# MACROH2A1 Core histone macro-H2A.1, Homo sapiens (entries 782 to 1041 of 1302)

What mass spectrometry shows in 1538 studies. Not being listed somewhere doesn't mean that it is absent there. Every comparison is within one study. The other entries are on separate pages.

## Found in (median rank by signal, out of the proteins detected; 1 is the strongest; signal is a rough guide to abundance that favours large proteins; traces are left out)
- 786-O cells; no. 710 of 1900 (2 studies, 560 to 860)
- bronchoalveolar lavage fluid (Homo sapiens with Severe acute respiratory syndrome coronavirus 2); no. 440 of 720 (1 study)
- 143B cells; no. 1100 of 4500 (1 study)
- Ishikawa cells; no. 1200 of 5400 (2 studies, 1100 to 1300)
- pancreatic stroma; no. 740 of 2000 (1 study)
- frontal cortex; no. 980 of 3500 (4 studies, 490 to 2600)
- hippocampus; no. 1100 of 4200 (3 studies, 710 to 1500)
- KMS-34 cells; no. 1100 of 4700 (1 study)
- bone marrow mesenchymal progenitor cells; no. 980 of 3500 (1 study)
- T2 cells; no. 1100 of 4700 (1 study)
- iPSC-derived midbrain dopaminergic neurons; no. 1400 of 6800 (2 studies, 43 to 2700)
- aortic endothelial cells; no. 1300 of 6100 (2 studies, 260 to 2400)
- Hs 766T cells; no. 820 of 2400 (2 studies, 680 to 960)
- saliva (microbial community with Homo sapiens); no. 570 of 1100 (1 study)
- HCA2 fibroblasts; no. 750 of 2000 (1 study)
- CHME3 cells; no. 1000 of 3800 (1 study)
- tear fluid; no. 900 of 2800 (4 studies, 500 to 1400)
- Huh7 cells (Homo sapiens with Poliovirus); no. 720 of 1800 (1 study)
- hepatocytes; no. 1000 of 3500 (7 studies, 670 to 1200)
- dorsolateral prefrontal cortex; no. 920 of 2800 (1 study)
- dermal lymphatic endothelial cells; no. 1200 of 4600 (1 study)
- blood; no. 1000 of 3400 (1 study)
- intestine; no. 860 of 2400 (2 studies, 430 to 1300)
- HepaRG cells; no. 830 of 2200 (1 study)
- arterial media; no. 460 of 670 (1 study)
- bile duct; no. 940 of 2800 (2 studies, 160 to 1700)
- coronary artery smooth muscle cells; no. 1100 of 3600 (2 studies)
- left ventricle myocardium; no. 960 of 2800 (1 study)
- MCF7-TR cells; no. 640 of 1300 (1 study)
- LN-18 cells; no. 860 of 2300 (1 study)
- epiretinal membrane; no. 620 of 1200 (1 study)
- OECM-1 cells; no. 1500 of 6700 (1 study)
- chorionic villi; no. 620 of 1100 (2 studies, 240 to 1000)
- olfactory bulb; no. 1000 of 3000 (2 studies, 220 to 1800)
- colon submucosa/wall; no. 1000 of 3000 (1 study)
- DAOY cells; no. 1400 of 5900 (2 studies, 190 to 2700)
- stem cell-derived cardiomyocyte aggregates; no. 1200 of 4000 (1 study)
- 1BR3-hTERT cells; no. 1600 of 7400 (1 study)
- urine; no. 870 of 2100 (2 studies, 420 to 1300)
- H4 neuroglioma cells; no. 1100 of 3500 (1 study)
- liver spheroids; no. 1500 of 5900 (1 study)
- MUTZ-3 cells; no. 1200 of 4200 (1 study)
- SK-N-BE(2) cells; no. 1600 of 6600 (2 studies, 140 to 3000)
- NUGC-4 cells; no. 940 of 2300 (1 study)
- uterine fluid; no. 970 of 2400 (1 study)
- medulla oblongata; no. 1100 of 2900 (1 study)
- DU145 cells; no. 1600 of 6200 (2 studies, 530 to 2700)
- pancreatic cancer cell lines; no. 1200 of 3500 (1 study)
- decidua; no. 900 of 1900 (1 study)
- cholangiocytes; no. 1800 of 7500 (1 study)
- sperm; no. 1500 of 5000 (3 studies, 840 to 3000)
- mitral valve; no. 1100 of 3000 (1 study)
- temporal lobe; no. 1300 of 3800 (1 study)
- left atrium; no. 1600 of 5300 (1 study)
- seminal vesicle; no. 930 of 1800 (1 study)
- THP-1 cells (Homo sapiens with Mycobacterium marinum); no. 1200 of 3100 (1 study)
- intrahepatic cholangiocarcinoma cell lines; no. 1200 of 2700 (1 study)
- Huh7 cells (Homo sapiens with Zika virus); no. 960 of 1800 (1 study)
- neural stem cells; no. 2100 of 8400 (2 studies, 110 to 4100)
- GSC456 glioblastoma stem cells; no. 1900 of 7000 (1 study)
- aortic valve; no. 1400 of 3800 (1 study)
- MDA-MB-436 cells; no. 940 of 1600 (1 study)
- hepatocyte spheroids; no. 1300 of 3200 (3 studies, 660 to 1400)
- outer annulus fibrosus; no. 910 of 1500 (1 study)
- KM12SM cells; no. 1900 of 6700 (1 study)
- right atrium; no. 1700 of 5200 (2 studies, 1400 to 2000)
- mural thrombus; no. 990 of 1700 (1 study)
- lymphoma cell lines; no. 2300 of 9100 (1 study)
- myocardium; no. 1300 of 2800 (1 study)
- entorhinal cortex; no. 1700 of 4800 (1 study)
- liver microtissues; no. 910 of 1300 (1 study)
- MKN45 cells; no. 1300 of 2400 (1 study)
- dental plaque (microbial community with Homo sapiens); no. 1300 of 2500 (1 study)
- H1792 cells; no. 1500 of 2900 (1 study)
- Huh7 cells (Homo sapiens with Dengue virus); no. 1200 of 1800 (1 study)
- mammary epithelial and breast cancer cell lines; no. 1800 of 4300 (1 study)
- HFE145 cells; no. 1400 of 2400 (1 study)
- type 1 skeletal muscle fibers; no. 1200 of 1900 (1 study)
- KM12C cells; no. 2500 of 6800 (1 study)
- cytotrophoblast progenitor cells; no. 1800 of 2900 (1 study)
- ChiPS4 cells; no. 2100 of 3900 (1 study)
- KM12L4a cells; no. 2600 of 5600 (1 study)
- HLE-B3 cells; no. 2900 of 4600 (1 study)
- induced hepatocytes; no. 3400 of 5900 (1 study)
- bladder cancer cell lines; no. 3200 of 4900 (1 study)
- germinal vesicle oocytes; no. 3800 of 6000 (1 study)
- differentiated neural progenitor cells; no. 4100 of 5900 (1 study)

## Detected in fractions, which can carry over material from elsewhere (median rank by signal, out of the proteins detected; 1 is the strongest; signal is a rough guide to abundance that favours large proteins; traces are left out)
- RPE1 cells, DNA-protein cross-links; no. 14 of 2200 (1 study)
- HEK293F cells, nucleus; no. 30 of 5100 (1 study)
- MDA-MB-231 cells, nucleus; no. 30 of 4600 (1 study)
- NCI-H358 tumoroids, extracellular matrix extract; no. 26 of 2500 (1 study)
- RPE1 cells, chromatin; no. 38 of 4600 (1 study)
- KBM-7 cells, chromatin; no. 33 of 3200 (1 study)
- kidney tubulointerstitium, extracellular matrix-enriched fraction; no. 23 of 1500 (1 study)
- U2OS cells, chromatin; no. 36 of 3600 (2 studies, 19 to 52)
- RL95-2 cells, extracellular vesicles; no. 24 of 1400 (1 study)
- glioblastoma cells, mitochondria-associated membranes; no. 57 of 7500 (1 study)
- HEK293 cells, chromatin; no. 45 of 4500 (1 study)
- RPE-1 cells, cell-derived extracellular matrix; no. 28 of 1200 (1 study)
- kidney organoids, extracellular matrix; no. 52 of 3500 (1 study)
- glomerulus, extracellular matrix-enriched fraction; no. 30 of 1100 (1 study)
- engineered vascular tissue, ECM-enriched extract (guanidine); no. 83 of 7800 (1 study)
- SU-DHL-5 cells, chromatin; no. 62 of 3400 (1 study)
- LoVo cells, extracellular vesicles; no. 50 of 2000 (1 study)
- foreskin fibroblasts, nucleus; no. 81 of 4500 (1 study)
- LNCaP cells, extracellular vesicles; no. 81 of 3800 (1 study)
- SH-SY5Y cells, extracellular neuromelanin-like granules; no. 58 of 1900 (1 study)
- BxPC-3 cells, extracellular vesicles; no. 81 of 3600 (2 studies, 55 to 110)
- U-87 MG cells, extracellular vesicles; no. 21 of 210 (1 study)
- HEK293 cells, exported nanoparticle-condensate complexes; no. 75 of 2500 (1 study)
- BLaER1 cells, chromatin; no. 110 of 4800 (1 study)
- coronary artery endothelial cells, nucleus; no. 54 of 1200 (1 study)
- MDS-L cells, nucleus; no. 79 of 2400 (1 study)
- AGS cells, extracellular vesicles; no. 61 of 1400 (1 study)
- AGS cells, extracellular vesicles (Homo sapiens with Helicobacter pylori); no. 65 of 1600 (1 study)
- Jurkat cells, extracellular vesicles; no. 68 of 1600 (1 study)
- T47D cells, mitochondria; no. 80 of 2100 (1 study)
- MOLM-13 cells, mitochondria; no. 85 of 2100 (1 study)
- brain microvessels, microvessels; no. 75 of 1600 (1 study)
- T cells, extracellular vesicles; no. 46 of 560 (1 study)
- HCT116 cells, nucleus; no. 120 of 3500 (3 studies, 46 to 270)
- dermal fibroblasts, extracellular matrix; no. 77 of 1400 (1 study)
- U2OS cells, nucleus; no. 100 of 2300 (2 studies, 86 to 120)
- fetal cortex cerebroids, cellular CHAPS-soluble fraction; no. 110 of 2700 (1 study)
- cerebral cortex, microvessels; no. 170 of 6100 (1 study)
- BxPC-3 cells, extracellular vesicles (Homo sapiens with Rattus norvegicus); no. 71 of 960 (1 study)
- SW480 cells, extracellular vesicles; no. 110 of 2000 (1 study)
- HEK293 cells, Sarkosyl-soluble fraction; no. 140 of 3300 (1 study)
- iPSC-derived cardiac fibroblast matrix, decellularized extracellular matrix; no. 180 of 5700 (1 study)
- PLB-985 cells, extracellular vesicles; no. 95 of 1500 (1 study)
- H9 embryonic stem cells, acid extractome; no. 26 of 110 (1 study)
- brain microvascular endothelial cells, extracellular vesicles; no. 100 of 1500 (1 study)
- MIA PaCa-2 cells, membranes; no. 130 of 2300 (1 study)
- MDA-MB-231 cells, mitochondria; no. 120 of 2100 (1 study)
- breast cancer bone metastatic cells, Dact1 condensates; no. 95 of 1100 (1 study)
- breast, extracellular matrix; no. 68 of 540 (1 study)
- PLB-985 cells, extracellular vesicles (Homo sapiens with Aspergillus fumigatus); no. 120 of 1500 (1 study)
- LAPC-4 cells, extracellular vesicles; no. 230 of 5600 (1 study)
- MM.1S cells, cell surface; no. 180 of 2900 (1 study)
- A549 cells, nucleus; no. 130 of 1500 (1 study)
- retina, extracellular vesicles; no. 120 of 1300 (1 study)
- cerebral cortex, sarkosyl-insoluble fraction; no. 150 of 1800 (1 study)
- H1299 cells, nuclear inclusions; no. 200 of 3300 (1 study)
- fetal cortex cerebroids, soluble ECM fraction; no. 190 of 2800 (1 study)
- A3.01 cells, extracellular vesicles; no. 100 of 770 (1 study)
- lung, insoluble fraction; no. 140 of 1400 (1 study)
- HEK293T cells, lysosomes; no. 200 of 2700 (1 study)
- SK-BR-3 cells, membranes; no. 200 of 2500 (1 study)
- IMR-90 cells, insoluble fraction; no. 340 of 7300 (1 study)
- primary NK cells, extracellular vesicles; no. 170 of 1700 (1 study)
- NCCIT cells, membranes; no. 250 of 3400 (1 study)
- U-87 MG cells, histones; no. 76 of 320 (1 study)
- SupT1 cells, virions (Homo sapiens with Human immunodeficiency virus 1); no. 86 of 370 (1 study)
- MCF7 cells, nucleus; no. 140 of 980 (1 study)
- brain, extracellular matrix; no. 160 of 1200 (1 study)
- circulating angiogenic cells, culture medium; no. 150 of 1100 (1 study)
- HT-29 cells, extracellular vesicles; no. 220 of 2300 (1 study)
- lung fibroblasts, extracellular matrix; no. 140 of 850 (1 study)
- placenta, extracellular matrix; no. 160 of 1100 (1 study)
- monocyte-derived macrophages, cell surface; no. 140 of 890 (1 study)
- lung, extracellular vesicles; no. 210 of 1800 (1 study)
- K562 cells, extracellular vesicles; no. 200 of 1700 (2 studies, 120 to 280)
- OMM2.5 cells, extracellular vesicles; no. 200 of 1600 (1 study)
- 3D bone model, culture medium; no. 240 of 2300 (1 study)
- HEK293T cells, extracellular vesicles; no. 250 of 2300 (4 studies, 200 to 560)
- PNT2 cells, membranes; no. 280 of 3000 (1 study)
- 16HBE14o- cells, microvesicles; no. 320 of 3800 (1 study)
- U2OS cells, microtubule-enriched residue; no. 280 of 2800 (1 study)
- retina, lysis buffer extract; no. 350 of 4400 (1 study)
- CD8+ T cells, extracellular vesicles; no. 130 of 580 (1 study)
- MCF-12F cells, mitochondria; no. 250 of 2100 (1 study)
- KG-1a cells, SMA-resistant membranes; no. 290 of 2700 (1 study)
- iPSC-derived cortical neurons, insoluble fraction; no. 320 of 3200 (1 study)
- HCT116 cells, nucleoli; no. 180 of 970 (1 study)
- wound fluid, peptide fraction (<30 kDa filtrate); no. 170 of 840 (1 study)
- Jurkat cells, SMA-resistant membranes; no. 230 of 1500 (1 study)
- brain microvascular endothelial cells, extracellular vesicles (Homo sapiens with Escherichia coli); no. 210 of 1200 (1 study)
- skin, cellular extract; no. 230 of 1500 (1 study)
- HCT116 cells, extracellular vesicles; no. 210 of 1200 (2 studies, 110 to 310)
- neuroblastoma xenograft, plasma membrane; no. 400 of 4300 (1 study)
- MDA-MB-231 cells, extracellular vesicles; no. 220 of 1300 (6 studies, 41 to 550)
- RS4;11 cells, cell surface; no. 320 of 2600 (1 study)
- HL-60 cells, nucleus; no. 250 of 1600 (2 studies, 240 to 260)
- fibroblasts, nucleus (Homo sapiens with Murine respirovirus); no. 520 of 6600 (1 study)
- MCF10A cells, extracellular vesicles; no. 170 of 740 (2 studies, 130 to 220)
- Caco-2 cells, culture medium; no. 290 of 2100 (2 studies, 200 to 380)
- MCF7 cells, membrane and organelle fraction; no. 270 of 1800 (1 study)
- fibroblasts, nucleus; no. 540 of 6600 (1 study)
- HEK293 cells, extracellular vesicles; no. 190 of 770 (1 study)
- NGP cells, plasma membrane; no. 510 of 5500 (1 study)
- REH cells, cell surface; no. 330 of 2300 (1 study)
- keratinocytes, culture medium; no. 240 of 1200 (1 study)
- pancreatic cancer cell lines, nucleus; no. 380 of 2800 (1 study)
- virions (Zaire ebolavirus with Homo sapiens); no. 410 of 3300 (1 study)
- Caco-2 cells, extracellular vesicles; no. 300 of 1700 (1 study)
- breast adipose tissue, extracellular vesicles; no. 350 of 2300 (1 study)
- MDA-MB-468 cells, culture medium; no. 370 of 2400 (1 study)
- ARPE-19 cells, extracellular vesicles; no. 310 of 1700 (1 study)
- kidney tubulointerstitium, cellular fraction; no. 340 of 2000 (1 study)
- trophectoderm stem cells, nanovesicles; no. 340 of 2100 (1 study)
- MOLM-14 cells, extracellular vesicles; no. 400 of 2800 (1 study)
- gastric mucus, mucus; no. 240 of 970 (1 study)
- spinal microtissues, culture medium; no. 230 of 830 (1 study)
- IMR-90 cells, lysosomes; no. 290 of 1300 (1 study)
- HEK293 cells, culture medium; no. 290 of 1300 (1 study)
- DiFi cells, extracellular nanoparticles; no. 290 of 1300 (1 study)
- A549 cells, late endosomes (Homo sapiens with Influenza A virus); no. 690 of 7200 (1 study)
- SUP-B15 cells, cell surface; no. 390 of 2300 (1 study)
- KM12L4a cells, culture medium; no. 430 of 2700 (1 study)
- COLO 205 cells, culture medium; no. 390 of 2200 (1 study)
- lung, soluble fraction; no. 400 of 2300 (1 study)
- HEK293 cells, nucleoplasm; no. 480 of 3400 (1 study)
- fetal cortex cerebroids, insoluble extracellular matrix fraction; no. 420 of 2500 (1 study)
- HEK293 cells, mitochondria; no. 490 of 3400 (5 studies, 49 to 740)
- HCT116 cells, membranes; no. 410 of 2400 (1 study)
- metastatic melanoma tissue, extracellular vesicles; no. 660 of 6000 (1 study)
- cingulate gyrus, sarkosyl-insoluble fraction; no. 280 of 1100 (1 study)
- AC16 cells, extracellular vesicles; no. 390 of 2000 (1 study)
- Huh7 cells, nucleus; no. 570 of 4200 (1 study)
- MCF7 cells, extracellular vesicles; no. 350 of 1500 (4 studies, 52 to 740)
- HaCaT cells, culture medium; no. 320 of 1300 (1 study)
- COLO 205 cells, extracellular vesicles; no. 430 of 2100 (1 study)
- C91/PL cells, virions (Homo sapiens with Human T-lymphotropic virus 1); no. 430 of 2100 (1 study)
- retina, RIPA buffer extract; no. 660 of 4600 (1 study)
- BEL-1 cells, cell surface; no. 470 of 2300 (1 study)
- AMO-1 cells, cell surface; no. 520 of 2800 (2 studies, 480 to 560)
- HEK293F cells, microsomes; no. 590 of 3500 (1 study)
- cerebral organoids, extracellular vesicles; no. 350 of 1300 (1 study)
- SH-SY5Y cells, cell surface; no. 480 of 2300 (1 study)
- NCI-H358 cells in decellularized lung scaffold, extracellular matrix extract (Homo sapiens with Rattus norvegicus); no. 550 of 3000 (1 study)
- rhabdomyosarcoma cells, membranes; no. 690 of 4500 (1 study)
- TOM-1 cells, cell surface; no. 500 of 2300 (1 study)
- SEM cells, cell surface; no. 510 of 2400 (1 study)
- angular gyrus, Sarkosyl-soluble fraction; no. 670 of 4000 (1 study)
- iPSC-derived astrocytes, extracellular vesicles (Homo sapiens with JC polyomavirus); no. 640 of 3600 (1 study)
- HL-60 cells, SMA-resistant membranes; no. 410 of 1400 (1 study)
- liver, low-speed pellet; no. 670 of 3600 (1 study)
- angular gyrus, sarkosyl-insoluble fraction; no. 970 of 7500 (1 study)
- ARH-77 cells, cell surface; no. 570 of 2500 (1 study)
- Caco-2 cells, membranes; no. 590 of 2600 (1 study)
- PC-3 cells, extracellular vesicles; no. 710 of 3600 (1 study)
- KOPN-8 cells, cell surface; no. 550 of 2100 (1 study)
- HCT116 cells, mitochondria; no. 620 of 2700 (1 study)
- stomach, ultrafiltrate below 10 kDa; no. 500 of 1700 (1 study)
- RPMI 8226 cells, cell surface; no. 660 of 2900 (2 studies, 620 to 690)
- HCT116 cells, culture medium; no. 650 of 2500 (1 study)
- MIA PaCa-2 cells, culture medium; no. 680 of 2600 (1 study)
- HBEC34-KT cells, culture medium; no. 950 of 5000 (1 study)
- BV-173 cells, cell surface; no. 690 of 2500 (1 study)
- iPSC-derived astrocytes, extracellular vesicles; no. 830 of 3600 (1 study)
- LS1034 cells, culture medium; no. 1100 of 5700 (1 study)
- foreskin fibroblasts, cytoplasm; no. 1100 of 5900 (1 study)
- HEK293T cells, mitochondria; no. 750 of 2700 (1 study)
- K562 cells, NP-40-soluble fraction; no. 1100 of 5400 (1 study)
- MDA-MB-231 cells, culture medium; no. 770 of 2700 (1 study)
- NLF cells, plasma membrane; no. 1000 of 4300 (1 study)
- SK-N-BE(2)-C cells, plasma membrane; no. 1100 of 4900 (1 study)
- 16HBE14o- cells, microvesicles (Homo sapiens with Mycobacteroides abscessus); no. 1000 of 4500 (1 study)
- MDA-MB-231 cells, cytosol; no. 1000 of 4200 (1 study)
- myoblasts, membranes; no. 890 of 3000 (1 study)